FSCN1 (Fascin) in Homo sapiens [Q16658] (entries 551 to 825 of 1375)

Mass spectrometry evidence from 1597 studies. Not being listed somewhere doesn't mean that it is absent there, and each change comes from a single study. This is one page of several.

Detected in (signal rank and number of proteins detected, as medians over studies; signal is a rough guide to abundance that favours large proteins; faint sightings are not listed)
- Huh7 cells (Homo sapiens with Severe acute respiratory syndrome coronavirus 2) | no. 650 of 5900 (2 studies, 56 to 1200)
- breast tumor | no. 470 of 3100 (8 studies, middle half 380 to 890)
- iris | no. 450 of 2800 (1 study)
- A549-hACE2 cells | no. 700 of 6700 (1 study)
- stem cell-derived islets | no. 590 of 4700 (1 study)
- skin tumor | no. 510 of 3500 (2 studies, 260 to 750)
- Caco-2 cells (Homo sapiens with Severe acute respiratory syndrome coronavirus 2) | no. 610 of 5100 (4 studies, 560 to 2400)
- epidermis | no. 390 of 2100 (4 studies, 98 to 580)
- Huh7 cells (Homo sapiens with SARS coronavirus) | no. 700 of 6500 (1 study)
- sonicate fluid | no. 380 of 1900 (2 studies, 300 to 460)
- red blood cells | no. 220 of 620 (6 studies, 120 to 390)
- skull | no. 570 of 4200 (2 studies, 500 to 640)
- meninges | no. 460 of 2800 (2 studies, 330 to 590)
- ABC-1 cells | no. 510 of 3300 (1 study)
- LN-18 cells | no. 420 of 2300 (1 study)
- tonsil | no. 540 of 3600 (2 studies, 440 to 640)
- brain capillary | no. 180 of 390 (1 study)
- pelvis bone marrow | no. 670 of 5500 (1 study)
- mammary gland | no. 280 of 950 (1 study)
- bladder cancer cell lines | no. 640 of 4900 (1 study)
- HCCLM3 cells | no. 700 of 5800 (1 study)
- giant cell tumor of bone cells | no. 770 of 7000 (1 study)
- prostate tumor orthograft (Homo sapiens with Mus musculus) | no. 500 of 3000 (1 study)
- epiretinal membrane | no. 310 of 1200 (1 study)
- DLD-1 cells | no. 570 of 3800 (9 studies, middle half 480 to 660)
- reticulocytes | no. 320 of 1200 (1 study)
- HepAD38 cells | no. 620 of 4400 (1 study)
- LS180 cells | no. 980 of 11000 (1 study)
- Huh7 cells (Homo sapiens with MERS coronavirus) | no. 780 of 6900 (1 study)
- CCRF-CEM cells | no. 570 of 3600 (1 study)
- LNCaP-abl cells | no. 410 of 1900 (1 study)
- articular cartilage | no. 240 of 630 (3 studies, 170 to 530)
- skin mast cells | no. 520 of 2900 (1 study)
- OVSAHO cells | no. 670 of 5000 (1 study)
- BLM cells | no. 840 of 7700 (1 study)
- Huh7 cells | no. 780 of 6500 (14 studies, middle half 410 to 1200)
- bone marrow | no. 600 of 3800 (2 studies, 170 to 1000)
- iPSC-derived retinal pigment epithelium | no. 840 of 7600 (1 study)
- visceral adipose tissue | no. 460 of 2300 (3 studies, 230 to 560)
- kidney tubules | no. 690 of 5000 (1 study)
- left atrium | no. 720 of 5300 (1 study)
- carotid atherosclerotic plaque | no. 660 of 4400 (1 study)
- skull bone marrow | no. 650 of 4300 (1 study)
- lung | no. 560 of 3200 (10 studies, middle half 430 to 620)
- diffuse intrinsic pontine glioma cells | no. 510 of 2600 (1 study)
- thyroid gland | no. 640 of 4000 (3 studies, 460 to 750)
- SEM cells | no. 910 of 8100 (1 study)
- HMy2.C1R cells | no. 890 of 7700 (1 study)
- cerebral arteries | no. 210 of 430 (1 study)
- endometrium | no. 640 of 4000 (1 study)
- Huh-7 Lunet cells | no. 530 of 2700 (1 study)
- muscle-tendon tissue | no. 560 of 3000 (1 study)
- paraganglioma | no. 600 of 3500 (1 study)
- AC16 cells | no. 830 of 6500 (2 studies, 820 to 830)
- osteosarcoma cells | no. 870 of 7100 (1 study)
- HCC38 cells | no. 320 of 960 (1 study)
- H441 cells | no. 910 of 7700 (2 studies, 800 to 1000)
- right atrium | no. 750 of 5200 (2 studies, 690 to 820)
- H460 cells | no. 720 of 4800 (2 studies, 240 to 1200)
- gingival epithelial cells | no. 350 of 1100 (1 study)
- gingiva | no. 400 of 1400 (1 study)
- lung alveoli | no. 430 of 1700 (1 study)
- BT-549 cells | no. 800 of 5900 (4 studies, 480 to 1600)
- pericytes | no. 850 of 6500 (1 study)
- subcutaneous adipose tissue | no. 590 of 3100 (4 studies, 280 to 860)
- C3A cells | no. 620 of 3400 (1 study)
- Purkinje cells | no. 620 of 3400 (1 study)
- maternal-fetal contact region | no. 370 of 1200 (1 study)
- pancreatic stroma | no. 480 of 2000 (1 study)
- SK-HEP-1 cells | no. 650 of 3600 (1 study)
- thoracic aorta | no. 890 of 6800 (1 study)
- adrenal medulla | no. 540 of 2400 (1 study)
- uterine fluid | no. 540 of 2400 (1 study)
- mature scar | no. 410 of 1400 (1 study)
- thyroid | no. 490 of 1900 (3 studies, 480 to 1100)
- cartilage | no. 280 of 620 (1 study)
- pancreatic β-like cell spheroids | no. 540 of 2400 (1 study)
- ascending colon | no. 540 of 2300 (1 study)
- peripheral blood leukemia cells | no. 860 of 5600 (3 studies, 850 to 990)
- tumor | no. 910 of 6200 (1 study)
- stratum corneum | no. 690 of 3500 (1 study)
- 293T cells (Homo sapiens with Severe acute respiratory syndrome coronavirus 2) | no. 1000 of 7600 (1 study)
- OCI-AML2 cells | no. 850 of 5200 (2 studies, 740 to 960)
- HEK293T cells | no. 850 of 5200 (47 studies, middle half 650 to 1500)
- kidney tubulointerstitium | no. 970 of 6800 (1 study)
- abdominal aorta | no. 290 of 600 (1 study)
- hCMEC/D3 cells | no. 880 of 5500 (2 studies, 550 to 1200)
- coronary artery | no. 350 of 880 (1 study)
- pancreatic neuroendocrine neoplasm | no. 990 of 7000 (1 study)
- epidermal keratinocytes | no. 660 of 2900 (3 studies, 73 to 680)
- MDA-MB-231 cells | no. 810 of 4300 (36 studies, middle half 550 to 1400)
- fibroblastic foci | no. 550 of 2000 (2 studies, 260 to 830)
- nasal secretions | no. 460 of 1400 (1 study)
- neural retina | no. 350 of 810 (1 study)
- lymph node | no. 560 of 2000 (1 study)
- SW480 and SW620 cells | no. 760 of 3700 (1 study)
- esophagus | no. 660 of 2800 (6 studies, 400 to 1500)
- mammary epithelial and breast cancer cell lines | no. 830 of 4300 (1 study)
- cerebellar cortex | no. 430 of 1100 (2 studies, 41 to 830)
- pancreatic tumor epithelium | no. 720 of 3200 (1 study)
- outer annulus fibrosus | no. 500 of 1500 (1 study)
- inner annulus fibrosus | no. 400 of 970 (1 study)
- AML blasts | no. 990 of 5800 (2 studies, 930 to 1100)
- vertebral bone marrow | no. 360 of 760 (1 study)
- colorectal tumor | no. 840 of 4000 (5 studies, 520 to 1200)
- arterial media | no. 340 of 670 (1 study)
- pericytes (Homo sapiens with Human immunodeficiency virus 1 with Severe acute respiratory syndrome coronavirus 2) | no. 1100 of 6500 (1 study)
- amniotic fluid cells | no. 560 of 1800 (3 studies, 480 to 1100)
- colon submucosa/wall | no. 740 of 3000 (1 study)
- intracellular in epithelial cells (Pseudomonas aeruginosa with Homo sapiens) | no. 880 of 4200 (1 study)
- fibroblasts (Homo sapiens with Human betaherpesvirus 5) | no. 1100 of 6900 (1 study)
- NALM-6 cells | no. 1200 of 8100 (1 study)
- sweat | no. 420 of 920 (2 studies, 410 to 430)
- intrahepatic cholangiocarcinoma cell lines | no. 710 of 2700 (1 study)
- nucleus pulposus | no. 400 of 830 (1 study)
- RS4;11 cells | no. 1100 of 5800 (1 study)
- peripheral nerve | no. 290 of 450 (1 study)
- liver metastasis | no. 1200 of 7000 (1 study)
- colon | no. 940 of 4300 (8 studies, middle half 750 to 1200)
- pericytes (Homo sapiens with Severe acute respiratory syndrome coronavirus 2) | no. 1100 of 6500 (1 study)
- MKN45 cells | no. 700 of 2400 (1 study)
- vertebra bone marrow | no. 1100 of 5400 (1 study)
- SIG-M5 cells | no. 1100 of 5800 (1 study)
- UMRC-2 cells | no. 700 of 2400 (1 study)
- transplanted colon organoids | no. 990 of 4700 (1 study)
- SUIT-2.028 cells | no. 610 of 1700 (1 study)
- carotid artery | no. 680 of 2200 (1 study)
- epithelium overlying fibroblastic foci | no. 730 of 2500 (1 study)
- chorionic villi | no. 500 of 1100 (2 studies, 320 to 680)
- 293T cells | no. 1100 of 5400 (2 studies)
- MDA-MB-415 cells | no. 930 of 4000 (1 study)
- bile | no. 660 of 2000 (2 studies, 620 to 700)
- liver | no. 1000 of 4700 (21 studies, middle half 810 to 1300)
- left atrial appendage | no. 700 of 2200 (1 study)
- bone marrow reticulocytes | no. 630 of 1700 (1 study)
- MDA-MB-468 cells | no. 1200 of 6200 (4 studies, 570 to 3100)
- thrombus | no. 630 of 1800 (2 studies, 470 to 800)
- AML cells | no. 1200 of 5800 (4 studies, 390 to 3300)
- SK-MEL-28 cells | no. 1600 of 11000 (1 study)
- nasal mucosa | no. 750 of 2400 (2 studies, 530 to 970)
- Ishikawa cells | no. 1100 of 5400 (2 studies, 450 to 1800)
- vestibular schwannoma | no. 360 of 530 (1 study)
- peripheral blood AML blasts | no. 1200 of 5500 (1 study)
- colon organoids | no. 1100 of 4800 (2 studies, 770 to 1400)
- esophageal epithelium | no. 790 of 2500 (1 study)
- KM12C cells | no. 1300 of 6800 (1 study)
- gingival crevicular fluid (Homo sapiens with microbial community) | no. 790 of 2500 (1 study)
- liver spheroids | no. 1200 of 5900 (1 study)
- gastric tumor tissue immune cells | no. 650 of 1600 (1 study)
- endometrial organoids | no. 520 of 1100 (1 study)
- blastocyst | no. 1200 of 5800 (1 study)
- HFE cells | no. 660 of 1700 (1 study)
- heart | no. 960 of 3500 (4 studies, 710 to 1200)
- NIH:OVCAR-3 cells | no. 1200 of 4900 (1 study)
- colorectal cancer organoids | no. 1300 of 6200 (3 studies, 1200 to 4300)
- BT-474 cells | no. 1300 of 5800 (4 studies, 1200 to 1500)
- Caco-2 cells | no. 1200 of 5200 (5 studies, 560 to 2200)
- NUGC-4 cells | no. 810 of 2300 (1 study)
- SKM-1 cells | no. 1300 of 6000 (1 study)
- macrophages | no. 1000 of 3600 (2 studies, 960 to 1100)
- Huh7 cells (Homo sapiens with Poliovirus) | no. 720 of 1800 (1 study)
- colon mucosa | no. 1100 of 3700 (4 studies, 1000 to 1100)
- Huh7 cells (Homo sapiens with Zika virus) | no. 730 of 1800 (1 study)
- MIA PaCa-2 cells | no. 1200 of 5000 (10 studies, middle half 810 to 1800)
- HCT-15 cells | no. 1300 of 5900 (2 studies, 960 to 1700)
- 22Rv1 cells | no. 1300 of 5200 (7 studies, 300 to 3500)
- intermediate monocytes | no. 1100 of 4100 (1 study)
- MV4-11 cells | no. 1400 of 6700 (3 studies, 990 to 3400)
- inner limiting membrane | no. 460 of 670 (1 study)
- kidney | no. 1000 of 3100 (8 studies, middle half 800 to 1200)
- alveoli | no. 680 of 1400 (1 study)
- exocrine pancreas parenchyma | no. 900 of 2500 (1 study)
- HMC3 cells | no. 1600 of 8100 (2 studies, 560 to 2700)
- N/TERT-1 keratinocytes | no. 1500 of 6900 (1 study)
- skin-derived mast cells | no. 1200 of 4100 (1 study)
- SNU-423 cells | no. 1500 of 6600 (1 study)
- MFM223 and MDA-MB-231 cells | no. 1500 of 6900 (1 study)
- left ventricle myocardium | no. 980 of 2700 (2 studies, 740 to 1200)
- gingival crevicular fluid | no. 560 of 880 (1 study)
- HFF cells infected with parasites (Toxoplasma gondii with Homo sapiens) | no. 1200 of 4000 (1 study)
- HT-29 cells | no. 1700 of 8600 (2 studies, 270 to 3200)
- OPM-2 cells | no. 1700 of 8100 (1 study)
- C1R cells | no. 890 of 2200 (1 study)
- cerebrospinal fluid | no. 630 of 1100 (6 studies, 350 to 1100)
- monocytes (Homo sapiens with Zika virus) | no. 1000 of 2800 (1 study)
- IGROV1 cells | no. 1400 of 5200 (1 study)
- CD4+ T cells | no. 1300 of 4900 (2 studies, 720 to 1900)
- interventricular septum | no. 1400 of 5400 (1 study)
- HEL92.1.7 cells | no. 1500 of 5800 (1 study)
- bile duct | no. 1300 of 4600 (1 study)
- nasal epithelium ALI culture (Homo sapiens with Severe acute respiratory syndrome coronavirus 2) | no. 1300 of 4300 (1 study)
- right ventricle myocardium | no. 1000 of 2600 (1 study)
- left ventricle | no. 1400 of 5000 (5 studies, 400 to 2700)
- HFE145 cells | no. 970 of 2400 (1 study)
- saliva | no. 570 of 820 (1 study)
- aqueous humor | no. 720 of 1300 (2 studies, 480 to 960)
- rectal cancer | no. 1300 of 4000 (1 study)
- craniopharyngioma | no. 1200 of 3600 (1 study)
- MEL202 R625G-DEG cells | no. 1800 of 7900 (1 study)
- KM12 cells | no. 1500 of 5500 (2 studies, 940 to 2000)
- kidney cortex | no. 1100 of 3100 (3 studies, 550 to 1300)
- triple-negative breast cancer cells | no. 970 of 2300 (1 study)
- decidua | no. 890 of 1900 (1 study)
- monocytes | no. 1100 of 2900 (2 studies, 1000 to 1200)
- pancreatic cancer cells | no. 1600 of 6300 (3 studies, 640 to 3200)
- MCF7 and T47D cells | no. 1800 of 7400 (1 study)
- PEO1 cells | no. 1700 of 6300 (1 study)
- SK-BR-3 cells | no. 1600 of 5600 (1 study)
- proximal tubular epithelial cells | no. 1700 of 6400 (1 study)
- mitral valve | no. 1200 of 3000 (1 study)
- Calu-3 cells (Homo sapiens with Severe acute respiratory syndrome coronavirus 2) | no. 1800 of 7400 (3 studies, 1500 to 3800)
- distal colon | no. 850 of 1600 (1 study)
- myocardium | no. 1100 of 2800 (1 study)
- GP2d cells | no. 1700 of 6200 (1 study)
- Burkitt lymphoma tumor | no. 1500 of 4900 (1 study)
- infected red blood cells (Plasmodium falciparum with Homo sapiens) | no. 950 of 1900 (1 study)
- MM6 cells | no. 1700 of 5900 (1 study)
- OVCAR-3 cells | no. 2100 of 8700 (2 studies, 740 to 3400)
- MCF7 cells | no. 1500 of 4800 (22 studies, middle half 1100 to 2300)
- proximal colon | no. 870 of 1600 (1 study)
- oocytes | no. 980 of 1900 (1 study)
- nasal epithelium ALI culture | no. 1500 of 4300 (1 study)
- femoral artery | no. 1400 of 3600 (1 study)
- colorectal adenoma | no. 1700 of 5200 (2 studies, 1500 to 1800)
- bronchoalveolar lavage fluid | no. 1000 of 1900 (2 studies, 820 to 1200)
- NCM460 cells | no. 850 of 1300 (1 study)
- germinal vesicle oocytes | no. 1800 of 6000 (1 study)
- temporal artery | no. 1500 of 4200 (1 study)
- heart left ventricle | no. 1500 of 4300 (4 studies, 1100 to 1600)
- circulating osteoprogenitor cells | no. 1300 of 2900 (1 study)
- Mono-Mac-6 cells | no. 1900 of 6000 (1 study)
- gastric tumor stroma | no. 950 of 1500 (1 study)
- appendix | no. 1100 of 2000 (1 study)
- ARPE-19 cells | no. 2000 of 6600 (2 studies, 1900 to 2000)
- HEK293T cells (Homo sapiens with Severe acute respiratory syndrome coronavirus 2) | no. 1800 of 5200 (1 study)
- intestinal organoid monolayers (Homo sapiens with microbial community) | no. 2000 of 6300 (1 study)
- T cells | no. 1600 of 4100 (4 studies, 550 to 2100)
- T47D cells | no. 1800 of 4800 (3 studies, 1600 to 2600)
- pheochromocytoma cells | no. 1600 of 3600 (1 study)
- CD8+ CAR-T cells | no. 2100 of 6400 (1 study)
- pancreas | no. 1700 of 4500 (5 studies, 1400 to 3300)
- LS174T cells | no. 2000 of 6000 (1 study)
- 2-cell embryo | no. 2000 of 6100 (1 study)
- Capan-2 cells | no. 1600 of 3700 (2 studies, 950 to 2200)
- terminal ileum | no. 1000 of 1500 (1 study)
- skeletal muscle fibers | no. 1300 of 2300 (4 studies, 940 to 2100)
- skeletal muscle | no. 1500 of 3100 (8 studies, middle half 1100 to 1800)
- drain fluid | no. 1000 of 1500 (1 study)
- surgical drain fluid | no. 1100 of 1700 (1 study)
- Huh7 cells (Homo sapiens with Dengue virus) | no. 1200 of 1800 (1 study)
- soleus muscle | no. 1600 of 3600 (1 study)
- type 1 skeletal muscle fibers | no. 1200 of 1900 (1 study)
- breast cell lines | no. 1400 of 2300 (1 study)
- cervical squamous cell carcinoma cells | no. 2300 of 6300 (1 study)
- prostate | no. 1400 of 2500 (4 studies, 420 to 3100)
- right atrial appendage | no. 1800 of 3900 (1 study)
- type 2 skeletal muscle fibers | no. 1300 of 1900 (1 study)
- adipocytes | no. 1800 of 3700 (2 studies, 790 to 2800)
- pancreatic islets | no. 2000 of 4700 (3 studies, 1400 to 2100)
- sputum | no. 1400 of 2200 (2 studies, 1100 to 1700)
- intestine | no. 1500 of 2600 (1 study)
- OV81.2 cells | no. 2600 of 7200 (1 study)
- exocrine pancreas | no. 2300 of 5800 (2 studies, 2100 to 2600)
- CD8+ T cell clones | no. 1700 of 2800 (1 study)
- prostate cancer organoids | no. 2700 of 7100 (1 study)
- Calu-3 cells | no. 2800 of 7400 (2 studies, 1900 to 3800)
- CHLA-266 cells | no. 1700 of 2700 (1 study)
- BT12 cells | no. 1600 of 2400 (1 study)
- sperm | no. 2800 of 6800 (2 studies, 2400 to 3100)
- hepatocytes | no. 2300 of 4500 (1 study)
- bone marrow plasma cells | no. 2400 of 4900 (2 studies, 2100 to 2700)
- peripheral blood mononuclear cells | no. 2700 of 6300 (3 studies, 2200 to 3000)
- blood neutrophils | no. 2200 of 4100 (2 studies, 1100 to 3200)
- jejunal mucosa | no. 2800 of 6400 (1 study)
- BT-20 cells | no. 3200 of 8100 (1 study)